# Uncharacterized protein C19orf44 homolog (Q922C1), Mus musculus

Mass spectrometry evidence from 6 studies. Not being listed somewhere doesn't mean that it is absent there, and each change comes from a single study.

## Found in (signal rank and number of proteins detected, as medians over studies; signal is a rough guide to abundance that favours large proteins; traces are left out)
- liver	rank 7200 of 11000 (1 study)

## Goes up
- splenic follicular B cells from mice, sorted and activated in culture with anti-IgM and IL-4 for 24 h; Myc knockout vs control: 2.3× (n=3)
- primary B cells from mouse lymph nodes; activated vs naive: quantified only in Activated control (n=3)

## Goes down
- oocyte-like cells (mini-oocytes) induced in culture from mouse embryonic stem cells vs fully grown oocytes collected from ovaries of mice; 4F mini-oocytes (day 21) vs in vivo fully grown oocytes: 9.7× (n=3)
- oocyte-like cells (mini-oocytes) induced in culture from mouse embryonic stem cells vs fully grown oocytes collected from ovaries of mice; 8F mini-oocytes (day 21) vs in vivo fully grown oocytes: quantified only in In vivo oocytes (n=3)

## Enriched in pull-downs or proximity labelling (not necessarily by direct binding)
- pull-downs with anti-gephyrin or control binders from cortex and hippocampus lysates of adult C57BL/6J mice vs pull-downs with control IgG from cortex and hippocampus lysates of adult C57BL/6J mice; anti-gephyrin antibody 3B11 pull-down vs control IgG pull-down: quantified only in 3B11 antibody (n=3, technical repeats)
- pull-downs with anti-gephyrin or control binders from cortex and hippocampus lysates of adult C57BL/6J mice; anti-gephyrin DARPin-hFc 27F3 pull-down vs control DARPin E3_5-hFc pull-down: quantified only in DARPin 27F3 (n=3, technical repeats)
- pull-downs with anti-gephyrin or control binders from cortex and hippocampus lysates of adult C57BL/6J mice; anti-gephyrin DARPin-hFc 27G2 pull-down vs control DARPin E3_5-hFc pull-down: quantified only in DARPin 27G2 (n=3, technical repeats)

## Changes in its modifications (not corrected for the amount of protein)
- S377 phosphorylation (Q922C1): mouse Ba/F3 pro-B cells expressing JAK2; JAK2 V617F vs wild-type JAK2, both untreated: 1.5× lower (n=4)
- S377 phosphorylation (Q922C1): hippocampus of adult male C57BL/6N mice; pilocarpine-induced status epilepticus vs mock treatment, both 4 h after, diazepam given to both: 1.3× lower (n=4)
- S380 phosphorylation (Q922C1): mouse Ba/F3 pro-B cells expressing JAK2; JAK2 V617F vs wild-type JAK2, both untreated: quantified only in V617F untreated (n=4)
- S380 phosphorylation (Q922C1): mouse Ba/F3 pro-B cells expressing JAK2; ruxolitinib and EPO vs EPO alone, wild-type JAK2: 1.8× lower (n=4)